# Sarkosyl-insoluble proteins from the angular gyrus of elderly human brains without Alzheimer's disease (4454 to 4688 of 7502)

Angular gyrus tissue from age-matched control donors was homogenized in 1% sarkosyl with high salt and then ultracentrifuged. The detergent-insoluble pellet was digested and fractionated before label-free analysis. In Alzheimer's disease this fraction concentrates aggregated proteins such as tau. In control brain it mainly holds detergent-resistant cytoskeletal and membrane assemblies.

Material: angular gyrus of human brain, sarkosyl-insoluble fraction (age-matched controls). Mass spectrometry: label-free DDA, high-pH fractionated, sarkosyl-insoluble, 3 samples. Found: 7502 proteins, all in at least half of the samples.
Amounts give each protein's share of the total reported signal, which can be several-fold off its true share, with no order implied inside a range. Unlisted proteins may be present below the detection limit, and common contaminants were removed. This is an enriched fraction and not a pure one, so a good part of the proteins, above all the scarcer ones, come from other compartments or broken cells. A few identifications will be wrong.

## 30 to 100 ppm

| Gene | Usual location |
| --- | --- |
| ABCB6 | cell membrane and mitochondrion |
| AK2 | mitochondrion |
| ALG12 | endoplasmic reticulum |
| ALMS1 | cytoplasm and cytoskeleton |
| AMD1 |  |
| AMT | mitochondrion |
| APOL2 | cytoplasm |
| ARHGEF26 | cell projection and ruffle |
| ATM | nucleus and cytoplasmic vesicle |
| BABAM1 | cytoplasm and nucleus |
| BRINP2 | secreted |
| BTAF1 | nucleus |
| CA8 |  |
| CACNB2 | cell membrane and sarcolemma |
| CACNB4 |  |
| CDC34 | cytoplasm and nucleus |
| CENPF | cytoplasm and perinuclear region |
| CERK | cytoplasm and cell membrane |
| CHCHD7 | mitochondrion |
| CIZ1 | nucleus |
| CLPB | mitochondrion |
| CLVS1 | Golgi and cytoplasmic vesicle |
| CLYBL | mitochondrion |
| CNOT4 | cytoplasm and nucleus |
| CNTNAP3 | cell membrane and secreted |
| COA3 | mitochondrion |
| COG5 | cytoplasm and cytosol |
| COPS7A | cytoplasm and nucleus |
| COPS8 | cytoplasm and nucleus |
| CRYZL1 | early endosome |
| CSMD3 | cell membrane |
| CSNK1G2 | cytoplasm and cell cortex |
| CSNK2B | nucleus |
| CTSA | lysosome |
| DBR1 | nucleus |
| DDX18 | nucleus and nucleolus |
| DDX41 | nucleus and cytoplasm |
| DENND10P1 | late endosome |
| DENND3 | cytoplasm |
| DNAAF9 |  |
| DNAJA4 | membrane |
| DNAJC10 | endoplasmic reticulum |
| DNAJC3 | endoplasmic reticulum |
| DPH6 |  |
| ECM2 | secreted and extracellular space |
| EIF3H | cytoplasm |
| EP400 | nucleus |
| EPHX2 | cytoplasm and peroxisome |
| FAM13A |  |
| FAM177A1 |  |
| FGR | cell membrane and cell projection |
| FHL5 | nucleus |
| FIG4 | endosome membrane |
| FKBP9 | endoplasmic reticulum |
| FNTB |  |
| FOXK2 | nucleus and cytoplasm |
| GC | secreted |
| GGT5 | membrane |
| GLB1 | lysosome and cytoplasm |
| GMPPB | cytoplasm |
| GNG12 | cell membrane |
| GNL3 | nucleus and nucleolus |
| GPC4 | cell membrane and secreted |
| GSPT1 |  |
| H2BC18 | nucleus and chromosome |
| HBZ |  |
| HCFC2 | cytoplasm and nucleus |
| HDAC2 | nucleus and cytoplasm |
| HMBOX1 | nucleus and cytoplasm |
| HMGN2 | nucleus and cytoplasm |
| HPF1 | chromosome and nucleus |
| ICMT | endoplasmic reticulum |
| ITGB5 | cell membrane |
| KCNC1 | cell membrane and cell projection |
| KCNJ4 | cell membrane and postsynaptic cell membrane |
| KDM1A | nucleus and chromosome |
| KIAA1671 |  |
| KIF24 | cytoplasm and cytoskeleton |
| KLHDC9 |  |
| KMT2E | chromosome and cytoplasm |
| KPNA5 | cytoplasm |
| LRP12 | membrane and coated pit |
| LRRC45 | cytoplasm and cytoskeleton |
| LSM6 | cytoplasm and nucleus |
| LYRM7 | mitochondrion |
| MAPK14 | cytoplasm and nucleus |
| MAPK8 | cytoplasm and nucleus |
| MOB2 | nucleus and cytoplasm |
| MPP3 | cell membrane and apical cell membrane |
| MRPL14 | mitochondrion |
| MRPL27 | mitochondrion |
| MRPL58 | mitochondrion |
| MRPS2 | mitochondrion |
| MRPS26 | mitochondrion |
| MYH7B | membrane |
| NDFIP1 | endosome membrane and Golgi |
| NDUFB11 | mitochondrion |
| NECTIN1 | cell membrane and cell junction |
| NHLRC1 | endoplasmic reticulum and nucleus |
| NSDHL | endoplasmic reticulum and lipid droplet |
| NSUN6 | cytoplasm |
| PARN | nucleus and cytoplasm |
| PCDHGC3 | cell membrane |
| PCIF1 | nucleus |
| PCNT | cytoplasm and cytoskeleton |
| PDE8A |  |
| PHLDB2 | cytoplasm and cell cortex |
| PIGT | endoplasmic reticulum |
| PLEKHM3 | cytoplasm and Golgi |
| PLXDC2 | membrane |
| PNMA6A |  |
| PPP3CC | mitochondrion |
| PPP3R1 | cytoplasm and cytosol |
| PPP6R3 | cytoplasm and nucleus |
| PPTC7 | mitochondrion |
| PRKAG2 |  |
| PRPF39 | nucleus |
| PSMD13 |  |
| PTPN6 | cytoplasm and nucleus |
| RAF1 | cytoplasm and cell membrane |
| RAI14 | cytoplasm and cytoskeleton |
| RB1CC1 | nucleus and cytoplasm |
| RBBP4 | nucleus and chromosome |
| RBM33 | nucleus and cytoplasm |
| RPS26 | cytoplasm and cytosol |
| RSU1 |  |
| RUNDC3B |  |
| SC5D | endoplasmic reticulum |
| SETDB1 | nucleus and cytoplasm |
| SGCB | cell membrane and sarcolemma |
| SH3PXD2B | cytoplasm and cell projection |
| SIDT2 | lysosome and cell membrane |
| SIN3B | nucleus |
| SLC25A25 | mitochondrion |
| SPARC | secreted and extracellular space |
| SPRYD7 |  |
| STBD1 | preautophagosomal structure membrane and endoplasmic reticulum |
| STX8 | membrane |
| STYK1 | membrane |
| SUPT4H1 | nucleus |
| SYNPR | cytoplasmic vesicle and secretory vesicle |
| SYT14P1 |  |
| TAB3 |  |
| TBC1D22B |  |
| TBCE | cytoplasm and cytoskeleton |
| TBCEL | cytoplasm and cytoskeleton |
| TIMM13 | mitochondrion |
| TMCC2 | endoplasmic reticulum |
| TMEM120A | cell membrane and nucleus |
| TMEM151A | endoplasmic reticulum and cell projection |
| TMEM25 | cell membrane and secreted |
| TOMM34 | cytoplasm and mitochondrion |
| TOMM40L | mitochondrion |
| TRIM33 | nucleus |
| TRPS1 | nucleus |
| TSPAN15 | cell membrane and late endosome membrane |
| TXNDC17 | cytoplasm |
| UBB | cytoplasm and nucleus |
| UBE2D1 | cytoplasm |
| UBL4A | cytoplasm and cytosol |
| UBR7 |  |
| UNK | cytoplasm |
| USP33 | cytoplasm and perinuclear region |
| USP45 | photoreceptor inner segment and cytoplasm |
| WDR11 | cytoplasm and cytoskeleton |
| WDR20 | cytoplasm and nucleus |
| WDR24 | lysosome |
| WNK3 | cytoplasm |
| WNT8B | secreted and extracellular space |
| WWOX | cytoplasm and nucleus |
| XPNPEP3 | mitochondrion and cytoplasm |
| YBX1 | cytoplasm and nucleus |
| ZBTB4 | nucleus and chromosome |
| ZC3H18 | nucleus |
| ZEB2 | nucleus and chromosome |
| ZFPL1 | Golgi |
| ZMYND11 | nucleus and chromosome |
| ZNF148 | nucleus |
| ZNF800 | nucleus |

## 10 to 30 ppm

| Gene | Usual location |
| --- | --- |
| ABCC9 | membrane |
| ADRM1 | cytoplasm and nucleus |
| AKAP13 | cytoplasm and cytosol |
| ASH2L | nucleus |
| AXL | cell membrane |
| BZW1 |  |
| CARMIL2 | cytoplasm and cytoskeleton |
| CBX3 | nucleus |
| CCDC85B | nucleus and cytoplasm |
| CCDC88B | membrane and cytoplasm |
| CELSR3 | cell membrane |
| CRP | secreted |
| CWF19L1 |  |
| DHX57 |  |
| FBXL17 | cytoplasm and nucleus |
| FTO | nucleus and cytoplasm |
| FXYD6 | cell membrane |
| GALK2 |  |
| GALNT16 | Golgi |
| GBF1 | Golgi and endoplasmic reticulum |
| GPCPD1 | cytoplasm and cytosol |
| GRAMD4 | mitochondrion and endoplasmic reticulum |
| GTF3C5 | nucleus |
| HDAC7 | nucleus and cytoplasm |
| HOOK3 | cytoplasm and cytoskeleton |
| JPH1 | cell membrane and endoplasmic reticulum |
| KIF15 | cytoplasm and cytoskeleton |
| LENG9 |  |
| LRBA | cell membrane and endoplasmic reticulum |
| MIEF1 | mitochondrion |
| MIS18BP1 | nucleus and chromosome |
| MTCL2 | cytoplasm and cytoskeleton |
| NAGLU | lysosome |
| NANS |  |
| NUP85 | nucleus and nuclear pore complex |
| PCDHA8 | cell membrane |
| PEX5 | cytoplasm and cytosol |
| PITPNA | cytoplasm and nucleus |
| PLCB2 |  |
| RALGPS1 | cytoplasm and cell membrane |
| RLBP1 | cytoplasm |
| RNF141 | membrane |
| ROCK1 | cytoplasm and cytoskeleton |
| ROMO1 | mitochondrion |
| RXRB | nucleus and cytoplasm |
| SFXN4 | mitochondrion |
| SMARCC2 | nucleus |
| SMU1 | cytoplasm and nucleus |
| SYTL4 | membrane and cell membrane |
| THOC6 | nucleus |
| TIMM23 | mitochondrion |
| TSKS | cytoplasm and cytoskeleton |
| UHRF2 | nucleus and chromosome |
| XRCC1 | nucleus and chromosome |
| XRN2 | nucleus and nucleolus |
| YES1 | cell membrane and cytoplasm |